**Homo sapiens B2R8I2, Histidine-rich glycoprotein**

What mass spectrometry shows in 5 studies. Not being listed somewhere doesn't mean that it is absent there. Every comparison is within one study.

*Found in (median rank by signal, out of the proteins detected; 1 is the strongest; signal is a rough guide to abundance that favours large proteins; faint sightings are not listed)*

- kidney perfusate | no. 31 of 310 (1 study)
- mitral valve | no. 88 of 780 (1 study)
- craniopharyngioma | no. 650 of 5300 (1 study)
- blood platelets | no. 1100 of 4100 (1 study)

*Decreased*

- triple-negative breast tumor vs matched adjacent non-tumor tissue, in surgically resected breast tissue from patients with triple-negative breast cancer: 3.4x (n=9)